RNF216 (E3 ubiquitin-protein ligase RNF216), Homo sapiens

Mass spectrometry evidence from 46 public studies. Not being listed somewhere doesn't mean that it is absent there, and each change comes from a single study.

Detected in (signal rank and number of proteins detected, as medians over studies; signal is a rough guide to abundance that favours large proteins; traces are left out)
  iPSC-derived dopaminergic neurons  #3800 of 8800 (1 study)
  U2OS cells  #3900 of 7500 (4 studies, 3300 to 4200)
  RCC4 cells  #3600 of 6300 (1 study)
  A-498 cells  #4200 of 7400 (1 study)
  1321N1 cells  #5300 of 11000 (1 study)
  A549 cells  #4500 of 7500 (1 study)
  THP-1 cells  #4500 of 7100 (1 study)
  MD55A3 cells  #4700 of 7700 (1 study)
  Jurkat cells  #4900 of 7700 (1 study)
  PANC-1 cells  #5300 of 8400 (1 study)
  HT-1080 cells  #5600 of 8900 (1 study)
  Mast97 cells  #5900 of 8700 (1 study)
  SH-SY5Y cells  #5900 of 8700 (1 study)
  HCT116 cells  #6000 of 9000 (3 studies, 4500 to 6100)
  MAST109 cells  #6000 of 8700 (1 study)
  induced pluripotent stem cells  #6600 of 9600 (2 studies)
  embryoid bodies  #6600 of 9500 (1 study)
  Merkel cell carcinoma xenograft tumor (Homo sapiens with Mus musculus)  #7000 of 11000 (1 study)

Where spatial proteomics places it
  cytosol  U2OS cells, HEK293 cells
  nucleus (UniProt gives cytoplasm and cytoplasmic vesicle)  NCI-H1568 cells, NCI-H2009 cells
  cytosol, including cytoskeleton  NCI-H322 cells, U251 cells

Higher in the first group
  covalent PIN1 inhibitor CL74 vs DMSO, in cultured human cells: 1.4-fold (n=2)
  MG132 vs DMSO in complete medium, in human HEK293T cells: 3.8-fold (n=4)
  MG132 vs DMSO in cysteine-free medium, in human HEK293T cells: 2.3-fold (n=4)
  MG132 (from 2 h after infection) vs no MG132, in vaccinia virus infection at 12 h, in human HFFF-TERT fibroblasts: 3.6-fold (n=3)
  DMAG-17 (3 days) vs untreated, in proliferative early-passage human IMR90 lung fibroblasts: 1.6-fold (n=3)
  8 uM Bortezomib (4 h) vs untreated, proliferative cells, in human IMR90 lung fibroblasts: 1.6-fold (n=4)
  day 7 of differentiation vs day 0 iPSCs, in human Ff-I01 iPSCs differentiated into hepatocyte-like cells in 2D culture: 2.5-fold (n=3)

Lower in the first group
  A. baumannii outer membrane vesicles (100 μg/ml, 3 h) vs PBS, in human A549 lung epithelial cells: 1.5-fold (n=5)
  SARS-CoV-2 infection (24 h) vs uninfected, in human A549-ACE2 cells: 1.4-fold (n=2)
  covalent PIN1 inhibitor CL41 vs DMSO, in cultured human cells: 1.3-fold (n=2)
  menadione vs untreated, in human DU145 prostate cancer cells: 1.9-fold (n=4)
  vaccinia virus 18 h vs 18 h mock, in human HFFF-TERT fibroblasts: 2-fold (n=3)
  day 6 vs day 0 of neuronal differentiation, in H9 human embryonic stem cells differentiating into induced neurons by NGN2 induction: 1.4-fold (n=2)
  day 10 vs day 0 of neuronal differentiation, in H9 human embryonic stem cells differentiating into induced neurons by NGN2 induction: 1.5-fold (n=2)
  day 12 vs day 0 of neuronal differentiation, in H9 human embryonic stem cells differentiating into induced neurons by NGN2 induction: 1.5-fold (n=2)
  long-term estrogen-deprived (LTED) cells in their own estrogen-free medium vs parental cells in normal medium, in human MCF7 breast cancer cells: 1.6-fold (n=3)
  IFN-γ (48 h) vs no IFN-γ, both with negative control siRNA, in human NCI-H1944 lung adenocarcinoma cells: 1.3-fold (n=3)
  day 8 vs day 0 of neuronal induction, 2D culture, in human ReNcell neural stem cells differentiated into neurons: 1.4-fold (n=2)
  day 18 vs day 0 of neuronal induction, 2D culture, in human ReNcell neural stem cells differentiated into neurons: 1.9-fold (n=2)
  BCH-HSP-C01 vs DMSO vehicle, in AP4B1 knockout cells, in retinoic acid-differentiated human SH-SY5Y neuroblastoma cells: 3-fold (n=6)
  differentiation for 10 days vs undifferentiated, wild type, in human SH-SY5Y neuroblastoma cells: 1.6-fold (n=3)
  10-fold excess cysteine vs complete medium (24 h), in human SKBR3 cells: 1.8-fold (n=3)
  hypoxia vs normoxia, both at pH 6.4, in human SW1222 colorectal cancer cells: 3.4-fold (n=3)
  acidic pH 6.4 vs pH 7.4, both in hypoxia, in human SW1222 colorectal cancer cells: 2.8-fold (n=3)
  Nutlin-3a (24 h) vs DMSO, in RFX7 knock-out cells, in human U2OS osteosarcoma cells: 4.6-fold (n=10)

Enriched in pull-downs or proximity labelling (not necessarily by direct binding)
  anti-IGF2BP3 pull-down vs control IgG, DMSO vehicle, in anti-IGF2BP3 or control IgG immunoprecipitates from human HCT116 cells: quantified only in IGF2BP3 DMSO (n=3)
  anti-IGF2BP3 pull-down with RNase wash vs control IgG, DMSO vehicle, in anti-IGF2BP3 or control IgG immunoprecipitates from human HCT116 cells: quantified only in IGF2BP3 DMSO RNase (n=3)
  PRICKLE2 miniTurboID vs miniTurboID alone, in streptavidin pull-downs of biotinylated proteins from human HEK293 T-REx cells expressing miniTurboID-V5: 5.6-fold (n=5)
  PRICKLE3 miniTurboID vs miniTurboID alone, in streptavidin pull-downs of biotinylated proteins from human HEK293 T-REx cells expressing miniTurboID-V5: 4.5-fold (n=5)
  TurboID-TRIM52 pull-down vs TurboID-EGFP pull-down, both with epoxomicin, in streptavidin pull-downs of biotinylated proteins from human RKO cells expressing TurboID-TRIM52 vs streptavidin pull-downs of biotinylated proteins from human RKO cells expressing TurboID-EGFP: 4-fold (n=3)
  ubiquitin bait vs empty beads, in affinity enrichments from human SH-SY5Y cell extracts: quantified only in Ub (n=3)
  non-hydrolyzable pS65-ubiquitin bait vs empty beads, in affinity enrichments from human SH-SY5Y cell extracts: quantified only in nh-pUb (n=3)
  YFP-PML pull-down vs wild-type control pull-down, both untreated, in anti-GFP nanobody pull-downs from nuclear extracts of human U2OS cells: 6.9-fold (n=4)
  YFP-PML pull-down vs wild-type control pull-down, both treated with 1 uM arsenic for 2 h, in anti-GFP nanobody pull-downs from nuclear extracts of human U2OS cells: 25-fold (n=4)
  myc-BirA*-TLE3 proximity labelling vs myc-BirA* alone, in streptavidin pull-downs from human U2OS cells expressing myc-BirA* constructs: quantified only in TLE3 bait (n=2)

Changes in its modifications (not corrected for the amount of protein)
  K425 acetylation (Q9NWF9): MS-275 (3 µM, 24 h) vs untreated, in human HAP1 cells: 1.5-fold higher (n=3)
  S719 phosphorylation (Q9NWF9): 30 min anti-IgM stimulation vs unstimulated, both with DMSO solvent, in human BL-2 Burkitt lymphoma cells: 3-fold higher (n=2)